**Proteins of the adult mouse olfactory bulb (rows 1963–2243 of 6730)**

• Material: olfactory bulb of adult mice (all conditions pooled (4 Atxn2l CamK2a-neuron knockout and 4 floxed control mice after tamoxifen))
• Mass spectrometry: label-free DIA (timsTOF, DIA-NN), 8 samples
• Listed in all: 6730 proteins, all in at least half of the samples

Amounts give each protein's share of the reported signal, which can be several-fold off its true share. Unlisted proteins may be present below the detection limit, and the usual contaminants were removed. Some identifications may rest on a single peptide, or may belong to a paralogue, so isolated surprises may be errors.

| gene | protein | organism | share (ppm) |
| --- | --- | --- | --- |
| DDOST |  |  | 74 |
| USP47 |  |  | 74 |
| SF3B3 |  |  | 74 |
| DCX |  |  | 74 |
| MTMR1 |  |  | 74 |
| SH3GL1 |  |  | 74 |
| NT5C2 |  |  | 73 |
| AFG1L |  |  | 73 |
| AMT |  |  | 73 |
| PITPNM1 |  |  | 73 |
| AMPD3 |  |  | 73 |
| SSBP1 |  |  | 73 |
| RAB15 |  |  | 73 |
| NT5C3A |  |  | 73 |
| ITGB1 |  |  | 73 |
| LHPP |  |  | 73 |
| ACSL1 |  |  | 73 |
| KARS1 |  |  | 73 |
| DNAJB4 |  |  | 73 |
| ARIH1 |  |  | 73 |
| LSM3 |  |  | 73 |
| TACC1 |  |  | 73 |
| ADCY8 |  |  | 73 |
| RNF14 |  |  | 73 |
| GRM1 |  |  | 72 |
| ENDOG |  |  | 72 |
| VPS52 |  |  | 72 |
| ISYNA1 |  |  | 72 |
| SMARCE1 |  |  | 72 |
| ARL6IP1 |  |  | 72 |
| UNC13A |  |  | 72 |
| FAF1 |  |  | 72 |
| NUDT2 |  |  | 72 |
| RABGAP1L |  |  | 72 |
| ABCF3 |  |  | 72 |
| JAKMIP3 |  |  | 72 |
| ILDR2 |  |  | 72 |
| DKC1 |  |  | 72 |
| WDR5 |  |  | 72 |
| SS18L1 |  |  | 72 |
| SLC12A6 |  |  | 71 |
| SLC1A4 |  |  | 71 |
| PLXNB2 |  |  | 71 |
| ASNS |  |  | 71 |
| CIT |  |  | 71 |
| SRRM2 |  |  | 71 |
| MECR |  |  | 71 |
| DPYD |  |  | 71 |
| ACADVL |  |  | 71 |
| NDUFA9 |  |  | 71 |
| GTPBP1 |  |  | 71 |
| ECI2 |  |  | 71 |
| MRPL15 |  |  | 71 |
| ASL |  |  | 71 |
| ABHD16A |  |  | 71 |
| DLGAP2 |  |  | 71 |
| ITGA6 |  |  | 71 |
| DNAJB1 |  |  | 70 |
| MAP4K4 |  |  | 70 |
| DNAJC8 |  |  | 70 |
| CCDC6 |  |  | 70 |
| CDC42BPA |  |  | 70 |
| OSTF1 |  |  | 70 |
| SUPT5H |  |  | 70 |
| ACSS2 |  |  | 70 |
| FAIM |  |  | 70 |
| SMC3 |  |  | 70 |
| ZNF512 |  |  | 70 |
| SMARCA2 |  |  | 70 |
| AKT1 |  |  | 70 |
| MRPL10 |  |  | 70 |
| UBL5 |  |  | 70 |
| CPSF6 |  |  | 70 |
| GART |  |  | 69 |
| GNG8 |  |  | 69 |
| FRRS1L |  |  | 69 |
| RGS3 |  |  | 69 |
| GABBR2 |  |  | 69 |
| GMPR2 |  |  | 69 |
| POLDIP3 |  |  | 69 |
| GSTO1 |  |  | 69 |
| YARS2 |  |  | 69 |
| WBP11 |  |  | 69 |
| CALD1 |  |  | 69 |
| SLC6A4 |  |  | 69 |
| REXO2 |  |  | 69 |
| VAMP4 |  |  | 69 |
| FGFR1OP2 |  |  | 69 |
| NDEL1 |  |  | 69 |
| CLYBL |  |  | 69 |
| PCBD2 |  |  | 69 |
| VPS51 |  |  | 69 |
| MARK3 |  |  | 69 |
| SART3 |  |  | 69 |
| GNS |  |  | 69 |
| SEC61G |  |  | 68 |
| SRPK2 |  |  | 68 |
| BAG6 |  |  | 68 |
| PTPRN2 |  |  | 68 |
| PABPC4 |  |  | 68 |
| MEF2D |  |  | 68 |
| RAB12 |  |  | 68 |
| OSGEP |  |  | 68 |
| POLR2E |  |  | 68 |
| VIPAS39 |  |  | 68 |
| TAOK1 |  |  | 68 |
| PAIP1 |  |  | 68 |
| PTGR2 |  |  | 68 |
| MIA2 |  |  | 68 |
| GPC1 |  |  | 67 |
| YLPM1 |  |  | 67 |
| STT3B |  |  | 67 |
| TIAL1 |  |  | 67 |
| PSD |  |  | 67 |
| ZNF326 |  |  | 67 |
| ARFGEF2 |  |  | 67 |
| tmem263 | Cation/H+ exchanger protein 2 | Oreochromis niloticus | 67 |
| VGF |  |  | 67 |
| SLC9A1 |  |  | 67 |
| GCLM |  |  | 67 |
| PDP1 |  |  | 67 |
| DDX23 |  |  | 67 |
| NPC2 |  |  | 67 |
| WDFY1 |  |  | 66 |
| CLASP1 |  |  | 66 |
| CELF4 |  |  | 66 |
| FAAH |  |  | 66 |
| MED28 |  |  | 66 |
| ERGIC1 |  |  | 66 |
| ANKFY1 |  |  | 66 |
| FMNL2 |  |  | 66 |
| VPS4A |  |  | 66 |
| SPARC |  |  | 66 |
| CNOT9 |  |  | 66 |
| EXOC1 |  |  | 66 |
| UBA6 |  |  | 66 |
| ENAH |  |  | 66 |
| POLR2A |  |  | 66 |
| SMARCD1 |  |  | 66 |
| FYN |  |  | 66 |
| EXOC8 |  |  | 66 |
| TMEM178B | Transmembrane protein 178B isoform X1 | Lepidothrix coronata | 66 |
| DDX46 |  |  | 66 |
| THYN1 |  |  | 65 |
| NHERF2 |  |  | 65 |
| CCM2 |  |  | 65 |
| PADI2 |  |  | 65 |
| PIN4 |  |  | 65 |
| RGS6 |  |  | 65 |
| PLXNA1 |  |  | 65 |
| MMGT1 |  |  | 65 |
| PDK2 |  |  | 65 |
| HACL1 |  |  | 65 |
| AP3M2 |  |  | 65 |
| INPP5F |  |  | 65 |
| ALDH18A1 |  |  | 65 |
| ARF6 |  |  | 65 |
| RAE1 |  |  | 65 |
| ERMN |  |  | 65 |
| NANS |  |  | 65 |
| ABCD3 |  |  | 65 |
| SORBS1 |  |  | 65 |
| ELMOD1 |  |  | 65 |
| WDR82 |  |  | 65 |
| LARS1 |  |  | 65 |
| PYCR1 |  |  | 65 |
| CALCOCO1 |  |  | 65 |
| RPS6KA2 |  |  | 65 |
| AGAP3 |  |  | 64 |
| GRIA3 |  |  | 64 |
| LIMCH1 |  |  | 64 |
| SNX5 |  |  | 64 |
| ACAD9 |  |  | 64 |
| STIM1 |  |  | 64 |
| RAPGEF5 |  |  | 64 |
| SLC24A2 |  |  | 64 |
| CUL2 |  |  | 64 |
| CDH2 |  |  | 64 |
| SNPH |  |  | 64 |
| RCC2 |  |  | 64 |
| CTSZ |  |  | 64 |
| RAC3 |  |  | 64 |
| SEC23IP |  |  | 64 |
| NPTXR |  |  | 64 |
| SCN3B |  |  | 64 |
| AKAP7 |  |  | 64 |
| PDS5B |  |  | 64 |
| PQBP1 |  |  | 63 |
| ASAP2 |  |  | 63 |
| CACNG3 |  |  | 63 |
| DGKI |  |  | 63 |
| ADSS1 |  |  | 63 |
| BCAN |  |  | 63 |
| VPS4B |  |  | 63 |
| SNX27 |  |  | 63 |
| RABGGTB |  |  | 63 |
| PGBD5 |  |  | 63 |
| NT5E |  |  | 63 |
| GLRX5 |  |  | 63 |
| SSR4 |  |  | 63 |
| RCC1 |  |  | 62 |
| SRP9 |  |  | 62 |
| NEK7 |  |  | 62 |
| PIK3C3 |  |  | 62 |
| DDX42 |  |  | 62 |
| ACTL6B |  |  | 62 |
| ITSN1 |  |  | 62 |
| MPP1 |  |  | 62 |
| KCND2 |  |  | 62 |
| PPP6C |  |  | 62 |
| ITM2B |  |  | 62 |
| NRIP3 |  |  | 62 |
| MAP2K2 |  |  | 62 |
| CERT1 |  |  | 62 |
| CLVS1 |  |  | 62 |
| DTX3 |  |  | 62 |
| FTO |  |  | 62 |
| PRPS2 |  |  | 62 |
| SYVN1 |  |  | 62 |
| FAM184A | Family with sequence similarity 184 member Ab | Gadus morhua | 62 |
| ZFYVE1 |  |  | 62 |
| LCP1 |  |  | 62 |
| CRAT |  |  | 62 |
| TIA1 |  |  | 62 |
| XRN2 |  |  | 62 |
| SRP14 |  |  | 62 |
| CAMKK1 |  |  | 61 |
| EIF4G3 |  |  | 61 |
| TRAPPC5 |  |  | 61 |
| EFTUD2 |  |  | 61 |
| ARMC8 |  |  | 61 |
| NT5C |  |  | 61 |
| DLGAP3 |  |  | 61 |
| RUFY1 |  |  | 61 |
| MRPS25 |  |  | 61 |
| TRIM32 |  |  | 61 |
| SF3A1 |  |  | 61 |
| PPIH |  |  | 61 |
| MYLK |  |  | 61 |
| TBCA |  |  | 61 |
| PTEN |  |  | 61 |
| AFDN |  |  | 61 |
| KIAA1217 | KIAA1217 | Monodon monoceros | 61 |
| ASIC1 |  |  | 61 |
| WDR26 |  |  | 61 |
| SORCS3 |  |  | 60 |
| SMU1 |  |  | 60 |
| SLC3A2 |  |  | 60 |
| LRRC47 |  |  | 60 |
| CRTAC1 |  |  | 60 |
| LRRC59 |  |  | 60 |
| NDUFAF2 |  |  | 60 |
| BSDC1 |  |  | 60 |
| RO60 |  |  | 60 |
| NRDC |  |  | 60 |
| CACNG2 |  |  | 60 |
| ROBO2 |  |  | 60 |
| CACNA1C |  |  | 60 |
| HSCB |  |  | 60 |
| RNPEP |  |  | 60 |
| PRXL2A |  |  | 60 |
| ADO |  |  | 60 |
| CAMSAP2 |  |  | 60 |
| CCDC92 |  |  | 60 |
| IDE |  |  | 60 |
| ANXA11 |  |  | 60 |
| REEP2 |  |  | 60 |
| SETD3 |  |  | 60 |
| RSPH4A |  |  | 60 |
| RBBP4 |  |  | 60 |
| COQ4 |  |  | 60 |
| COMT |  |  | 60 |
| PSMD8 |  |  | 60 |
| HEPACAM |  |  | 60 |
| SHFL |  |  | 60 |
| FGF1 |  |  | 60 |
| STX4 |  |  | 60 |
| TBPL1 |  |  | 60 |
| SPRYD7 |  |  | 59 |
| KCNB1 |  |  | 59 |
| OS9 |  |  | 59 |